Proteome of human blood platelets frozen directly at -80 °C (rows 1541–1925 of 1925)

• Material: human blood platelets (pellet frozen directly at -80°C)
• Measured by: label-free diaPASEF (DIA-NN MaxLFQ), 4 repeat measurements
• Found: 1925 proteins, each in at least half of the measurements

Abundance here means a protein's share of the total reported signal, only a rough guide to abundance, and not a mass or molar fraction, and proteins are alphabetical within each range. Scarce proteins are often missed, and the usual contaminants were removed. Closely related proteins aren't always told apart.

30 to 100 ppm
• ABCE1
• ACAA1
• ACAP2
• ACAT1
• ACBD3
• ACSS2
• ADPRH
• AHCYL1
• ALDH6A1
• ALDH9A1
• ANP32B
• ANXA1
• AP3M1
• APLP2
• APOA2
• APOB
• ARFGAP2
• ARFGEF1
• ARHGEF12
• ARMC8
• ATG9A
• ATP5MF
• ATP6V1E1
• BCL2L13
• BDNF
• BPNT1
• BZW1
• CAD
• CAST
• CBL
• CD69
• CDK5RAP3
• CHORDC1
• COPS3
• CPOX
• CRAT
• CSNK2B
• CTDSPL
• CTNND1
• CXCL2
• DARS2
• DLAT
• DNAJA1
• DNAJB1
• DOCK5
• DOCK8
• DYNLRB1
• ECPAS
• EIF3L
• EIF3M
• EIF5
• ELAVL1
• EMC4
• EML3
• EXOC5
• EXOC8
• F8A1
• FAM114A2
• FAM3C
• FGD4
• FKBP15
• FRMD4B
• GABARAPL2
• GET4
• GLRX5
• GMPPA
• GNAS
• GSK3B
• HDAC6
• HECTD3
• HIKESHI
• HNRNPA2B1
• HNRNPC
• HPX
• HTT
• IARS2
• IGF2BP2
• IKBKB
• IKBKG
• IPO9
• IRAG2
• IRAK4
• ITGA5
• ITGAV
• ITPKB
• ITPR2
• JAGN1
• KTN1
• LAMTOR2
• LARS1
• LGALS7
• LGALS8
• LONP1
• LOXL3
• LRPPRC
• LRRC8D
• LST1
• MADD
• MAP1S
• MAP4K2
• MAT2B
• MBP
• MCTS1
• MEMO1
• MGMT
• MOGS
• MTHFR
• MYO5A
• NAXE
• NCALD
• NCL
• NDUFA5
• NDUFA7
• NDUFS6
• NECAP2
• NIBAN1
• NUDT3
• NUMB
• OPHN1
• OXR1
• P3H1
• PCCB
• PIP5K1C
• PKP1
• PLCB2
• POF1B
• PPA1
• PPP1R12C
• PPP2R5E
• PPP5C
• PPP6R1
• PRKACB
• PRTFDC1
• PRXL2B
• PSMD1
• PSMF1
• RAB2B
• RAB31
• RAB3GAP1
• RABL6
• RELCH
• RIN3
• RIPK1
• RPIA
• RPS6KA3
• S100A11
• S100A16
• SAMD14
• SCAMP1
• SCARF1
• SEC13
• SERPINC1
• SIAE
• SIRT2
• SLC16A7
• SLC25A24
• SMAD2
• SMAP2
• SNAPIN
• SNF8
• SNX5
• STAM2
• STAMBP
• STRIP2
• STUM
• STXBP1
• TACC3
• TBK1
• TFPI
• TGOLN2
• TIMM13
• TMA7
• TMEM263
• TOR1AIP2
• TRAP1
• TTC27
• TTC7B
• TXNRD1
• UBAP2L
• UBE2H
• UBXN6
• UCHL5
• UQCRH
• VAMP5
• VARS1
• VEGFC
• VPS25
• VPS51
• WDR13
• WNK1
• YIPF5
• YOD1
• ZMPSTE24

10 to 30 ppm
• A2ML1
• ABCB6
• ABCF1
• ABTB3
• ACSL1
• AHNAK
• ALDH18A1
• ALOXE3
• AMBP
• AMY1B
• ANKRD11
• ANKRD28
• ANXA6
• ARHGAP17
• ARHGEF1
• ARHGEF2
• ARMC6
• ARPC1A
• ARSA
• ASPH
• ASRGL1
• ATP11B
• ATXN10
• BANF1
• CARMIL1
• CARS2
• CCDC6
• CELF2
• CEP170
• CHKB
• CHUK
• CLASP1
• CLASP2
• CLEC2L
• CNOT1
• CRELD1
• CRK
• CSNK2A1
• CSNK2A2
• CUL5
• DAZAP1
• DENND4A
• DHRS7B
• DHX29
• DNAJC13
• DNM3
• DNPH1
• DOCK11
• DPP9
• DYNC1LI1
• EIF2B5
• EIF3A
• EIF3F
• EMC2
• EXOC3L4
• FAF1
• FAF2
• FAHD2A
• FKBP8
• FNBP1L
• FNTA
• GLG1
• GOLGA2
• GPCPD1
• HACD3
• HDLBP
• HEXB
• HSD17B8
• IDH3G
• IMPDH2
• ITSN2
• JPT2
• KANK2
• L3HYPDH
• LAMA4
• LAMC1
• LCP1
• LGALS3BP
• LHFPL2
• LRCH1
• LRRC32
• LRRC40
• MAN2A2
• MARS1
• METAP2
• MINDY2
• MSRA
• MTMR14
• MYO9B
• NADSYN1
• NARS1
• NASP
• NCCRP1
• NDUFA11
• NDUFA12
• NDUFS2
• NFATC1
• NOMO3
• NPM1
• NRDC
• NT5C
• NT5DC1
• NUBP2
• PARD3
• PDCD5
• PDGFC
• PDGFD
• PDK3
• PFKM
• PGP
• PHPT1
• PIN1
• PITRM1
• PLAA
• PLXNB2
• PLXNB3
• PPIP5K2
• PPP1R2
• PPP1R3D
• PRKAB2
• PRMT5
• PRPSAP2
• PSMB5
• PSMD10
• PTPN23
• RAB12
• RELA
• RIC8A
• RNASEL
• RPL15
• RPS10
• RPS23
• RPS7
• RRAGD
• RRBP1
• RTRAF
• SEC24B
• SEMA4D
• SERPINA12
• SFPQ
• SH3PXD2A
• SHOC2
• SKIC2
• SLC35D3
• SLC3A2
• SMAD1
• SNX1
• SNX4
• SORT1
• SPAG9
• SPART
• SRPRA
• STAM
• TARDBP
• TFAM
• TFCP2
• TIPRL
• TMED1
• TMX4
• TNPO2
• TNPO3
• TOMM22
• TOR1A
• TPST2
• TRAFD1
• UBR1
• USP24
• VCPIP1
• VIL1
• VIPAS39
• VPS33B
• VPS37A
• VPS37B
• VPS53
• WDR11
• XYLT2
• ZC3HAV1L
• ZW10

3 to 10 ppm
• ADSS2
• APOBR
• CDKN1A
• DNAJC19
• DPYD
• GIPC1
• IGBP1
• MGST3
• PARP1
• RPL12
• RPS24
• RPS4X

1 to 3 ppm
• ACTN2
• CLIC5